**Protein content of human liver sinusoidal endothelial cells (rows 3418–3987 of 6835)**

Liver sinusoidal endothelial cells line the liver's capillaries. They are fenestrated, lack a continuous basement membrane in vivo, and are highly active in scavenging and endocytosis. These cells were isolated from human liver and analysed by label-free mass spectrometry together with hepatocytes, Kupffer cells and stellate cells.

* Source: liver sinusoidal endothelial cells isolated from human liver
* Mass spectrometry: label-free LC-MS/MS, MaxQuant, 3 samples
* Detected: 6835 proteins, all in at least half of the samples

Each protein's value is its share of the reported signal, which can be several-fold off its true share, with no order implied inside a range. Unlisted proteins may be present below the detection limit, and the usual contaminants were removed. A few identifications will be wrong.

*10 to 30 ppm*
gene,protein
A2M,Alpha-2-macroglobulin
AARS2,"Alanine--tRNA ligase, mitochondrial"
AARSD1,Alanyl-tRNA editing protein Aarsd1
AASS,"Alpha-aminoadipic semialdehyde synthase, mitochondrial"
ABI3,ABI gene family member 3
ACAD11,Acyl-CoA dehydrogenase family member 11
ACBD5,Acyl-CoA-binding domain-containing protein 5
ACOX3,Peroxisomal acyl-coenzyme A oxidase 3
ACTB,Actin beta
ADAM17,Disintegrin and metalloproteinase domain-containing protein 17
ADISSP,Adipose-secreted signaling protein
ADPRS,ADP-ribosylhydrolase ARH3
AFG2B,ATPase family gene 2 protein homolog B
AGFG2,Arf-GAP domain and FG repeat-containing protein 2
AGPAT3,1-acyl-sn-glycerol-3-phosphate acyltransferase gamma
AGRN,Agrin
AKAP13,A-kinase anchor protein 13
AKAP8L,A-kinase anchor protein 8-like
AKR1C3,Aldo-keto reductase family 1 member C3
AKR7A3,Aldo-keto reductase family 7 member A3
ALG3,"Dol-P-Man:Man(5)GlcNAc(2)-PP-Dol alpha-1,3-mannosyltransferase"
ALG8,"Dolichyl pyrophosphate Glc1Man9GlcNAc2 alpha-1,3-glucosyltransferase"
ANAPC5,Anaphase-promoting complex subunit 5
ANKLE2,Ankyrin repeat and LEM domain-containing protein 2
ANKRD13A,Ankyrin repeat domain-containing protein 13A
ANKRD50,Ankyrin repeat domain-containing protein 50
ANKS1A,Ankyrin repeat and SAM domain-containing protein 1A
ANTXR2,Anthrax toxin receptor 2
AP1G2,AP-1 complex subunit gamma-like 2
AP1S2,AP-1 complex subunit sigma-2
APH1A,Gamma-secretase subunit APH-1A
APOB,Apolipoprotein B-100
APOBEC3B,DNA dC->dU-editing enzyme APOBEC-3B
APOL3,Apolipoprotein L3
APOOL,MICOS complex subunit MIC27
APRT,Adenine phosphoribosyltransferase
ARAP1,"Arf-GAP with Rho-GAP domain, ANK repeat and PH domain-containing protein 1"
ARHGAP25,Rho GTPase-activating protein 25
ARHGAP35,Rho GTPase-activating protein 35
ARHGAP45,Rho GTPase-activating protein 45
ARHGEF40,Rho guanine nucleotide exchange factor 40
ARHGEF6,Rho guanine nucleotide exchange factor 6
ARMC10,Armadillo repeat-containing protein 10
ARMC6,Armadillo repeat-containing protein 6
ARMC8,Armadillo repeat-containing protein 8
ARMCX2,Armadillo repeat-containing X-linked protein 2
ARMT1,Damage-control phosphatase ARMT1
ARPIN,Arpin
ARSA,Arylsulfatase A
ASAP2,"Arf-GAP with SH3 domain, ANK repeat and PH domain-containing protein 2"
ASF1A,Histone chaperone ASF1A
ASH2L,Set1/Ash2 histone methyltransferase complex subunit ASH2
ASPSCR1,Tether containing UBX domain for GLUT4
ATAD1,Outer mitochondrial transmembrane helix translocase
ATP11A,Phospholipid-transporting ATPase IH
ATP5IF1,"ATPase inhibitor, mitochondrial"
ATP6V0A2,V-type proton ATPase 116 kDa subunit a 2
ATP8B1,Phospholipid-transporting ATPase IC
ATPAF2,ATP synthase mitochondrial F1 complex assembly factor 2
AVL9,Late secretory pathway protein AVL9 homolog
B4GALT7,"Beta-1,4-galactosyltransferase 7"
BAG5,BAG family molecular chaperone regulator 5
BAZ1A,Bromodomain adjacent to zinc finger domain protein 1A
BCAS3,BCAS3 microtubule associated cell migration factor
BCL10,B-cell lymphoma/leukemia 10
BCL2L13,Bcl-2-like protein 13
BDH2,Dehydrogenase/reductase SDR family member 6
BET1,BET1 homolog
BIN3,Bridging integrator 3
BLOC1S2,Biogenesis of lysosome-related organelles complex 1 subunit 2
BLOC1S3,Biogenesis of lysosome-related organelles complex 1 subunit 3
BLTP1,Bridge-like lipid transfer protein family member 1
BPI,Bactericidal permeability-increasing protein
BPTF,Nucleosome-remodeling factor subunit BPTF
BRCC3,Lys-63-specific deubiquitinase BRCC36
BRI3BP,BRI3-binding protein
BRK1,Protein BRICK1
BROX,BRO1 domain-containing protein BROX
BUD23,18S rRNA (guanine-N(7))-methyltransferase
C8orf82,UPF0598 protein C8orf82
CANT1,Soluble calcium-activated nucleotidase 1
CARD6,Caspase recruitment domain-containing protein 6
CASK,Peripheral plasma membrane protein CASK
CASP1,Caspase-1
CASP4,Caspase-4
CBX1,Chromobox protein homolog 1
CCDC9,Coiled-coil domain-containing protein 9
CCDC90B,"Coiled-coil domain-containing protein 90B, mitochondrial"
CCDC93,Coiled-coil domain-containing protein 93
CCNH,Cyclin-H
CD34,Hematopoietic progenitor cell antigen CD34
CDC27,Cell division cycle protein 27 homolog
CDH13,Cadherin-13
CDK9,Cyclin-dependent kinase 9
CEACAM6,Cell adhesion molecule CEACAM6
CEP170B,Centrosomal protein of 170 kDa protein B
CEPT1,Choline/ethanolaminephosphotransferase 1
CERT1,Ceramide transfer protein
CFDP1,Craniofacial development protein 1
CHCHD1,Small ribosomal subunit protein mS37
CHCHD4,Mitochondrial intermembrane space import and assembly protein 40
CHCHD6,MICOS complex subunit MIC25
CHD1,Chromodomain-helicase-DNA-binding protein 1
CHEK1,Serine/threonine-protein kinase Chk1
CHMP1B,Charged multivesicular body protein 1b
CHMP2A,Charged multivesicular body protein 2a
CHMP7,Charged multivesicular body protein 7
CLEC3B,Tetranectin
CLIC2,Chloride intracellular channel protein 2
CMC1,COX assembly mitochondrial protein homolog
CMC2,COX assembly mitochondrial protein 2 homolog
CNOT2,CCR4-NOT transcription complex subunit 2
CNOT6L/CNOT6,CCR4-NOT transcription complex subunit 6-like
CNPY4,Protein canopy homolog 4
CNRIP1,CB1 cannabinoid receptor-interacting protein 1
COG1,Conserved oligomeric Golgi complex subunit 1
COG2,Conserved oligomeric Golgi complex subunit 2
COG8,Conserved oligomeric Golgi complex subunit 8
COIL,Coilin
COMMD1,COMM domain-containing protein 1
COMMD3-BMI1,Polycomb complex protein BMI-1
COMMD4,COMM domain-containing protein 4
COMMD8,COMM domain-containing protein 8
COX11,"Cytochrome c oxidase assembly protein COX11, mitochondrial"
COX7A2L,"Cytochrome c oxidase subunit 7A2-like, mitochondrial"
CPSF4,Cleavage and polyadenylation specificity factor subunit 4
CRELD2,Protein disulfide isomerase CRELD2
CRLF3,Cytokine receptor-like factor 3
CRYBG1,Beta/gamma crystallin domain-containing protein 1
CSNK1G3,Casein kinase I isoform gamma-3
CTDP1,RNA polymerase II subunit A C-terminal domain phosphatase
CTU1,Cytoplasmic tRNA 2-thiolation protein 1
CUL7,Cullin-7
CUX1,Homeobox protein cut-like 1
CWC15,Spliceosome-associated protein CWC15 homolog
CWC22,Pre-mRNA-splicing factor CWC22 homolog
CXorf38,Uncharacterized protein CXorf38
CYBC1,Cytochrome b-245 chaperone 1
DAPK1,Death-associated protein kinase 1
DCAKD,Dephospho-CoA kinase domain-containing protein
DCLK1,Serine/threonine-protein kinase DCLK1
DCP1A,mRNA-decapping enzyme 1A
DCTN6,Dynactin subunit 6
DCUN1D1,DCN1-like protein 1
DDAH2,Putative hydrolase DDAH2
DDB2,DNA damage-binding protein 2
DDR2,Discoidin domain-containing receptor 2
DDX28,Probable ATP-dependent RNA helicase DDX28
DDX56,Probable ATP-dependent RNA helicase DDX56
DERL2,Derlin-2
DFFA,DNA fragmentation factor subunit alpha
DGLUCY,"D-glutamate cyclase, mitochondrial"
DHODH,"Dihydroorotate dehydrogenase (quinone), mitochondrial"
DHRS7B,Dehydrogenase/reductase SDR family member 7B
DHX57,Putative ATP-dependent RNA helicase DHX57
DIP2A,Disco-interacting protein 2 homolog A
DIPK2A,Divergent protein kinase domain 2A
DIS3L2,DIS3-like exonuclease 2
DLG1,Disks large homolog 1
DNAJC1,DnaJ homolog subfamily C member 1
DNAJC16,DnaJ homolog subfamily C member 16
DNAJC2,DnaJ homolog subfamily C member 2
DPF2,Zinc finger protein ubi-d4
DTX3L,E3 ubiquitin-protein ligase DTX3L
EARS2,"Nondiscriminating glutamyl-tRNA synthetase EARS2, mitochondrial"
ECHDC1,Ethylmalonyl-CoA decarboxylase
ECM1,Extracellular matrix protein 1
EDC3,Enhancer of mRNA-decapping protein 3
EED,Polycomb protein EED
EEF2K,Eukaryotic elongation factor 2 kinase
EFEMP1,EGF-containing fibulin-like extracellular matrix protein 1
EGLN1,Egl nine homolog 1
EHMT1,Histone-lysine N-methyltransferase EHMT1
ELMO2,Engulfment and cell motility protein 2
ENOPH1,Enolase-phosphatase E1
EP300,Histone acetyltransferase p300
EPB41,Protein 4.1
ERLEC1,Endoplasmic reticulum lectin 1
EXOSC1,Exosome complex component CSL4
EXOSC7,Exosome complex component RRP42
F8A1,40-kDa huntingtin-associated protein
FADS1,Acyl-CoA (8-3)-desaturase
FADS3,Fatty acid desaturase 3
FAM120B,Constitutive coactivator of peroxisome proliferator-activated receptor gamma
FAM241A,Uncharacterized protein FAM241A
FAM8A1,Protein FAM8A1
FASTKD2,"FAST kinase domain-containing protein 2, mitochondrial"
FBXL2,F-box/LRR-repeat protein 2
FBXO22,F-box only protein 22
FBXW11/BTRC,F-box/WD repeat-containing protein 11
FILIP1L,Filamin A-interacting protein 1-like
FKBP8,Peptidyl-prolyl cis-trans isomerase FKBP8
FLT4,Vascular endothelial growth factor receptor 3
FLYWCH2,FLYWCH family member 2
FMR1,Fragile X messenger ribonucleoprotein 1
FN3KRP,Ketosamine-3-kinase
FOSL1,Fos-related antigen 1
FRMD8,FERM domain-containing protein 8
FSTL1,Follistatin-related protein 1
FUCA2,Plasma alpha-L-fucosidase
FYN,Tyrosine-protein kinase Fyn
GFUS,GDP-L-fucose synthase
GGA1,ADP-ribosylation factor-binding protein GGA1
GHDC,GH3 domain-containing protein
GID8,Glucose-induced degradation protein 8 homolog
GIMAP7,GTPase IMAP family member 7
GLRX5,"Glutaredoxin-related protein 5, mitochondrial"
GMDS,"GDP-mannose 4,6 dehydratase"
GMFB,Glia maturation factor beta
GNE,Bifunctional UDP-N-acetylglucosamine 2-epimerase/N-acetylmannosamine kinase
GOSR1,Golgi SNAP receptor complex member 1
GPC1,Glypican-1
GPD1L,Glycerol-3-phosphate dehydrogenase 1-like protein
GPHN,Gephyrin
GPKOW,G-patch domain and KOW motifs-containing protein
GPR89A/GPR89B,Golgi pH regulator A
GPSM1,G-protein-signaling modulator 1
GRK2,Beta-adrenergic receptor kinase 1
GSDME,Gasdermin-E
GSK3A,Glycogen synthase kinase-3 alpha
GTF2H4,General transcription factor IIH subunit 4
GTF3C3,General transcription factor 3C polypeptide 3
GTF3C4,General transcription factor 3C polypeptide 4
GTF3C5,General transcription factor 3C polypeptide 5
GTPBP1,GTP-binding protein 1
GTPBP10,GTP-binding protein 10
GYPC,Glycophorin-C
HACD2,Very-long-chain (3R)-3-hydroxyacyl-CoA dehydratase 2
HACL1,2-hydroxyacyl-CoA lyase 1
HARS2,"Histidine--tRNA ligase, mitochondrial"
HDAC7,Histone deacetylase 7
HEBP2,Heme-binding protein 2
HELZ2,3'-5' exoribonuclease HELZ2
HERC2,E3 ubiquitin-protein ligase HERC2
HLA-E,"HLA class I histocompatibility antigen, alpha chain E"
HMBS,Porphobilinogen deaminase
HMG20A,High mobility group protein 20A
HMGA2,High mobility group protein HMGI-C
HPF1,Histone PARylation factor 1
HSPA14,Heat shock 70 kDa protein 14
IL33,Interleukin-33
IMP3,U3 small nucleolar ribonucleoprotein protein IMP3
INPP4A,Inositol polyphosphate-4-phosphatase type I A
INPP5D,"Phosphatidylinositol 3,4,5-trisphosphate 5-phosphatase 1"
INTS11,Integrator complex subunit 11
INTS13,Integrator complex subunit 13
IQSEC1,IQ motif and SEC7 domain-containing protein 1
IRF3,Interferon regulatory factor 3
ISCU,Iron-sulfur cluster assembly enzyme ISCU
ISY1,Pre-mRNA-splicing factor ISY1 homolog
ITGB4,Integrin beta-4
ITSN2,Intersectin-2
IWS1,Protein IWS1 homolog
KCNK6,Potassium channel subfamily K member 6
KDM3B,Lysine-specific demethylase 3B
KIF1B,Kinesin-like protein KIF1B
KLC2,Kinesin light chain 2
LCLAT1,Lysocardiolipin acyltransferase 1
LDAH,Lipid droplet-associated hydrolase
LDLR,Low-density lipoprotein receptor
LEPROT,Leptin receptor gene-related protein
LIG1,DNA ligase 1
LMAN2L,VIP36-like protein
LPCAT4,Lysophospholipid acyltransferase LPCAT4
LRRC41,Leucine-rich repeat-containing protein 41
LYRM4,LYR motif-containing protein 4
LZTFL1,Leucine zipper transcription factor-like protein 1
MACROD1,ADP-ribose glycohydrolase MACROD1
MAGI1,"Membrane-associated guanylate kinase, WW and PDZ domain-containing protein 1"
MAN2B2,Epididymis-specific alpha-mannosidase
MAP1A,Microtubule-associated protein 1A
MAP3K20,Mitogen-activated protein kinase kinase kinase 20
MAP4K5,Mitogen-activated protein kinase kinase kinase kinase 5
MAPKAPK2,MAP kinase-activated protein kinase 2
MARK3,MAP/microtubule affinity-regulating kinase 3
MBLAC2,Acyl-coenzyme A thioesterase MBLAC2
MCCC1,"Methylcrotonoyl-CoA carboxylase subunit alpha, mitochondrial"
MCM3AP,Germinal-center associated nuclear protein
MCOLN1,Mucolipin-1
MCRIP1,Mapk-regulated corepressor-interacting protein 1
MDC1,Mediator of DNA damage checkpoint protein 1
MECR,"Enoyl-[acyl-carrier-protein] reductase, mitochondrial"
MED14,Mediator of RNA polymerase II transcription subunit 14
MED15,Mediator of RNA polymerase II transcription subunit 15
MED17,Mediator of RNA polymerase II transcription subunit 17
MED24,Mediator of RNA polymerase II transcription subunit 24
METTL3,N(6)-adenosine-methyltransferase catalytic subunit METTL3
MFGE8,Lactadherin
MICALL2,MICAL-like protein 2
MINK1,Misshapen-like kinase 1
MINPP1,Multiple inositol polyphosphate phosphatase 1
MIX23,Protein MIX23
MOB3A,MOB kinase activator 3A
MORF4L1,Mortality factor 4-like protein 1
MRI1,Methylthioribose-1-phosphate isomerase
MRPL10,Large ribosomal subunit protein uL10m
MRPL21,Large ribosomal subunit protein bL21m
MRPL27,Large ribosomal subunit protein bL27m
MRPL28,Large ribosomal subunit protein bL28m
MRPL32,Large ribosomal subunit protein bL32m
MRPL35,Large ribosomal subunit protein bL35m
MRPL40,Large ribosomal subunit protein mL40
MRPL42,Large ribosomal subunit protein mL42
MRPL47,Large ribosomal subunit protein uL29m
MRPL50,Large ribosomal subunit protein mL50
MRPS11,Small ribosomal subunit protein uS11m
MRPS12,Small ribosomal subunit protein uS12m
MRPS17,Small ribosomal subunit protein uS17m
MRPS24,Small ribosomal subunit protein uS3m
MRPS9,Small ribosomal subunit protein uS9m
MRRF,"Ribosome-recycling factor, mitochondrial"
MSTO1,Protein misato homolog 1
MT-ATP8,ATP synthase F(0) complex subunit 8
MT-ND6,NADH-ubiquinone oxidoreductase chain 6
MTMR12,Myotubularin-related protein 12
MTR,Methionine synthase
MYO10,Unconventional myosin-X
NAAA,N-acylethanolamine-hydrolyzing acid amidase
NAB2,NGFI-A-binding protein 2
NAGPA,N-acetylglucosamine-1-phosphodiester alpha-N-acetylglucosaminidase
NARS2,Asparaginyl-tRNA synthetase
NAV1,Neuron navigator 1
NCAPH,Condensin complex subunit 2
NDC1,Nucleoporin NDC1
NDRG2,Protein NDRG2
NDUFAF4,NADH dehydrogenase [ubiquinone] 1 alpha subcomplex assembly factor 4
NDUFC1,"NADH dehydrogenase [ubiquinone] 1 subunit C1, mitochondrial"
NECAP1,Adaptin ear-binding coat-associated protein 1
NELFA,Negative elongation factor A
NF1,Neurofibromin
NFIB,Nuclear factor 1 B-type
NFKBIB,NF-kappa-B inhibitor beta
NHERF1,Na(+)/H(+) exchange regulatory cofactor NHE-RF1
NIP7,60S ribosome subunit biogenesis protein NIP7 homolog
NISCH,Nischarin
NKRF,NF-kappa-B-repressing factor
NLRX1,NLR family member X1
NOMO2,BOS complex subunit NOMO2
NOP10,H/ACA ribonucleoprotein complex subunit 3
NOP53,Ribosome biogenesis protein NOP53
NQO2,Ribosyldihydronicotinamide dehydrogenase [quinone]
NRP2,Neuropilin-2
NT5DC1,5'-nucleotidase domain-containing protein 1
NTAN1,Protein N-terminal asparagine amidohydrolase
NTMT1,N-terminal Xaa-Pro-Lys N-methyltransferase 1
NUB1,NEDD8 ultimate buster 1
NUBP2,Cytosolic Fe-S cluster assembly factor NUBP2
NUDT16L1,Tudor-interacting repair regulator protein
NUMBL,Numb-like protein
NVL,Nuclear valosin-containing protein-like
OCIAD2,OCIA domain-containing protein 2
ORC4,Origin recognition complex subunit 4
ORMDL3,ORM1-like protein 3
OS9,Protein OS-9
OSBPL3,Oxysterol-binding protein-related protein 3
PAK1IP1,p21-activated protein kinase-interacting protein 1
PALS2,Protein PALS2
PARP9,Protein mono-ADP-ribosyltransferase PARP9
PATL1,Protein PAT1 homolog 1
PBRM1,Protein polybromo-1
PCBD1,Pterin-4-alpha-carbinolamine dehydratase
PCOLCE,Procollagen C-endopeptidase enhancer 1
PDCL3,Phosducin-like protein 3
PDE12,"2',5'-phosphodiesterase 12"
PDE4DIP,Myomegalin
PDGFRB,Platelet-derived growth factor receptor beta
PDHX,"Pyruvate dehydrogenase protein X component, mitochondrial"
PDPR,"Pyruvate dehydrogenase phosphatase regulatory subunit, mitochondrial"
PEAK1,Inactive tyrosine-protein kinase PEAK1
PET100,"Protein PET100 homolog, mitochondrial"
PEX13,Peroxisomal membrane protein PEX13
PEX16,Peroxisomal membrane protein PEX16
PEX3,Peroxisomal biogenesis factor 3
PGS1,"CDP-diacylglycerol--glycerol-3-phosphate 3-phosphatidyltransferase, mitochondrial"
PHACTR2,Phosphatase and actin regulator 2
PHAX,Phosphorylated adapter RNA export protein
PHIP,PH-interacting protein
PHKB,Phosphorylase b kinase regulatory subunit beta
PHLDB2,Pleckstrin homology-like domain family B member 2
PHPT1,14 kDa phosphohistidine phosphatase
PIN1,Peptidyl-prolyl cis-trans isomerase NIMA-interacting 1
PIP4K2A,Phosphatidylinositol 5-phosphate 4-kinase type-2 alpha
PKD2,Polycystin-2
PKP1,Plakophilin-1
PLCD1,"1-phosphatidylinositol 4,5-bisphosphate phosphodiesterase delta-1"
PLD2,Phospholipase D2
PLXNA2,Plexin-A2
PMVK,Phosphomevalonate kinase
PNKP,Bifunctional polynucleotide phosphatase/kinase
POLR2C,DNA-directed RNA polymerase II subunit RPB3
POLR2G,DNA-directed RNA polymerase II subunit RPB7
POM121,Nuclear envelope pore membrane protein POM 121
POM121C,Nuclear envelope pore membrane protein POM 121C
PPIL3,Peptidyl-prolyl cis-trans isomerase-like 3
PPP4R2,Serine/threonine-protein phosphatase 4 regulatory subunit 2
PPP6R1,Serine/threonine-protein phosphatase 6 regulatory subunit 1
PRKCB,Protein kinase C beta type
PRKCH,Protein kinase C eta type
PRPSAP1,Phosphoribosyl pyrophosphate synthase-associated protein 1
PRRC2B,Protein PRRC2B
PSENEN,Gamma-secretase subunit PEN-2
PSMF1,Proteasome inhibitor PI31 subunit
PSMG1,Proteasome assembly chaperone 1
PTGFRN,Prostaglandin F2 receptor negative regulator
PTPN9,Tyrosine-protein phosphatase non-receptor type 9
PTRHD1,Putative peptidyl-tRNA hydrolase PTRHD1
PUM2,Pumilio homolog 2
PURA,Transcriptional activator protein Pur-alpha
PXMP2,Peroxisomal membrane protein 2
PYM1,Partner of Y14 and mago
QPRT,Nicotinate-nucleotide pyrophosphorylase [carboxylating]
QTRT1,Queuine tRNA-ribosyltransferase catalytic subunit 1
RAB22A,Ras-related protein Rab-22A
RAB8B,Ras-related protein Rab-8B
RABEP1,Rab GTPase-binding effector protein 1
RAMAC,RNA guanine-N7 methyltransferase activating subunit
RANBP6,Ran-binding protein 6
RASA1,Ras GTPase-activating protein 1
RASA3,Ras GTPase-activating protein 3
RBCK1,RanBP-type and C3HC4-type zinc finger-containing protein 1
RCL1,RNA 3'-terminal phosphate cyclase-like protein
RELL1,RELT-like protein 1
RFX1,MHC class II regulatory factor RFX1
RHOT1,Mitochondrial Rho GTPase 1
RIGI,Antiviral innate immune response receptor RIG-I
RILPL1,RILP-like protein 1
RNF170,E3 ubiquitin-protein ligase RNF170
ROMO1,Reactive oxygen species modulator 1
RPA3,Replication protein A 14 kDa subunit
RPAP3,RNA polymerase II-associated protein 3
RPS6KA4,Ribosomal protein S6 kinase alpha-4
RPS6KB1,Ribosomal protein S6 kinase beta-1
RRP7A,Ribosomal RNA-processing protein 7 homolog A
RSF1,Remodeling and spacing factor 1
RWDD1,RWD domain-containing protein 1
S1PR1,Sphingosine 1-phosphate receptor 1
SAP130,Histone deacetylase complex subunit SAP130
SAP18,Histone deacetylase complex subunit SAP18
SCAF8,SR-related and CTD-associated factor 8
SCAMP4,Secretory carrier-associated membrane protein 4
SCD5,Stearoyl-CoA desaturase 5
SDAD1,Protein SDA1 homolog
SDK2,Protein sidekick-2
SEC11C,Signal peptidase complex catalytic subunit SEC11C
SEC14L2,SEC14-like protein 2
SENP3,Sentrin-specific protease 3
SEPTIN6,Septin-6
SGTB,Small glutamine-rich tetratricopeptide repeat-containing protein beta
SH2D3C,SH2 domain-containing protein 3C
SH3BGRL,Adapter SH3BGRL
SH3D19,SH3 domain-containing protein 19
SHKBP1,SH3KBP1-binding protein 1
SIL1,Nucleotide exchange factor SIL1
SLC15A4,Solute carrier family 15 member 4
SLC27A1,Long-chain fatty acid transport protein 1
SLC35A4,SLC35A4 upstream open reading frame protein
SLC35B1,Solute carrier family 35 member B1
SLC37A4,Glucose-6-phosphate exchanger SLC37A4
SLC38A10,Solute carrier family 38 member 10
SLC39A1,Zinc transporter ZIP1
SLC39A14,Metal cation symporter ZIP14
SLC43A3,Equilibrative nucleobase transporter 1
SMARCA1,SWI/SNF-related matrix-associated actin-dependent regulator of chromatin subfamily A member 1
SMG8,Nonsense-mediated mRNA decay factor SMG8
SMPD1,Sphingomyelin phosphodiesterase
SMS,Spermine synthase
SNIP1,Smad nuclear-interacting protein 1
SNRNP27,U4/U6.U5 small nuclear ribonucleoprotein 27 kDa protein
SPAG7,Sperm-associated antigen 7
SPRYD7,SPRY domain-containing protein 7
SRPK2,SRSF protein kinase 2
SRSF11,Serine/arginine-rich splicing factor 11
STARD13,StAR-related lipid transfer protein 13
STARD7,"StAR-related lipid transfer protein 7, mitochondrial"
STEAP3,Metalloreductase STEAP3
STK25,Serine/threonine-protein kinase 25
STK38,Serine/threonine-protein kinase 38
STK4,Serine/threonine-protein kinase 4
STRIP1,Striatin-interacting protein 1
STRN3,Striatin-3
STRN4,Striatin-4
STX3,Syntaxin-3
SUGP1,SURP and G-patch domain-containing protein 1
SUGP2,SURP and G-patch domain-containing protein 2
SUMF1,Formylglycine-generating enzyme
SURF6,Surfeit locus protein 6
SYNJ1,Synaptojanin-1
SYNJ2,Synaptojanin-2
TAB1,TGF-beta-activated kinase 1 and MAP3K7-binding protein 1
TAF5L,TAF5-like RNA polymerase II p300/CBP-associated factor-associated factor 65 kDa subunit 5L
TARBP1,tRNA (guanosine(18)-2'-O)-methyltransferase TARBP1
TBC1D17,TBC1 domain family member 17
TBCE,Tubulin-specific chaperone E
TCEAL3/TCEAL5,Transcription elongation factor A protein-like 3
TEK,Angiopoietin-1 receptor
TEP1,Telomerase protein component 1
TFIP11,Tuftelin-interacting protein 11
TGFB1,Transforming growth factor beta-1 proprotein
TGFBRAP1,Transforming growth factor-beta receptor-associated protein 1
THADA,tRNA (32-2'-O)-methyltransferase regulator THADA
THUMPD3,tRNA (guanine(6)-N(2))-methyltransferase THUMP3
THYN1,Thymocyte nuclear protein 1
TIA1,Cytotoxic granule associated RNA binding protein TIA1
TIMM9,Mitochondrial import inner membrane translocase subunit Tim9
TLE3,Transducin-like enhancer protein 3
TMA16,Translation machinery-associated protein 16
TMBIM1,Protein lifeguard 3
TMBIM6,Bax inhibitor 1
TMEM14C,Transmembrane protein 14C
TMEM19,Transmembrane protein 19
TMEM222,Transmembrane protein 222
TMEM50B,Transmembrane protein 50B
TMEM87B,Transmembrane protein 87B
TMEM9,Proton-transporting V-type ATPase complex assembly regulator TMEM9
TMF1,TATA element modulatory factor
TMSB10,Thymosin beta-10
TNPO2,Transportin-2
TOE1,Target of EGR1 protein 1
TOM1L2,TOM1-like protein 2
TOMM6,Mitochondrial import receptor subunit TOM6 homolog
TOR1B,Torsin-1B
TRAF6,TNF receptor-associated factor 6
TRIR,Telomerase RNA component interacting RNase
TRMT61A,tRNA (adenine(58)-N(1))-methyltransferase catalytic subunit TRMT61A
TRNT1,"CCA tRNA nucleotidyltransferase 1, mitochondrial"
TRPM4,Transient receptor potential cation channel subfamily M member 4
TSC2,Tuberin
TSPAN9,Tetraspanin-9
TSSC4,U5 small nuclear ribonucleoprotein TSSC4
TTC38,Tetratricopeptide repeat protein 38
TTC9C,Tetratricopeptide repeat protein 9C
TXLNG,Gamma-taxilin
TXN2,"Thioredoxin, mitochondrial"
UBA7,Ubiquitin-like modifier-activating enzyme 7
UBE2Q1,Ubiquitin-conjugating enzyme E2 Q1
UBE3A,Ubiquitin-protein ligase E3A
UBR2,E3 ubiquitin-protein ligase UBR2
UGGT2,UDP-glucose:glycoprotein glucosyltransferase 2
UNC13D,Protein unc-13 homolog D
UQCC1,Ubiquinol-cytochrome c reductase complex assembly factor 1
UQCC2,Ubiquinol-cytochrome c reductase complex assembly factor 2
URB2,Unhealthy ribosome biogenesis protein 2 homolog
USP19,Ubiquitin carboxyl-terminal hydrolase 19
USP4,Ubiquitin carboxyl-terminal hydrolase 4
UTP25,U3 small nucleolar RNA-associated protein 25 homolog
UVRAG,UV radiation resistance-associated gene protein
VARS2,"Valine--tRNA ligase, mitochondrial"
VIPAS39,Spermatogenesis-defective protein 39 homolog
VPS4A,Vacuolar protein sorting-associated protein 4A
VRK1,Serine/threonine-protein kinase VRK1
WAPL,Wings apart-like protein homolog
WASL,Actin nucleation-promoting factor WASL
WDHD1,WD repeat and HMG-box DNA-binding protein 1
WDR11,WD repeat-containing protein 11
WDR37,WD repeat-containing protein 37
WDR4,tRNA (guanine-N(7)-)-methyltransferase non-catalytic subunit WDR4
WIPF1,WAS/WASL-interacting protein family member 1
WRNIP1,ATPase WRNIP1
WTAP,Pre-mRNA-splicing regulator WTAP
YIPF4,Protein YIPF4
YTHDC1,YTH domain-containing protein 1
ZC3H7A,Zinc finger CCCH domain-containing protein 7A
ZC3H7B,Zinc finger CCCH domain-containing protein 7B
ZDHHC13,Palmitoyltransferase ZDHHC13
ZFP91,E3 ubiquitin-protein ligase ZFP91
ZFPL1,Zinc finger protein-like 1
ZNFX1,NFX1-type zinc finger-containing protein 1
ZNHIT2,Zinc finger HIT domain-containing protein 2
ZPR1,Zinc finger protein ZPR1
ZSWIM8,Zinc finger SWIM domain-containing protein 8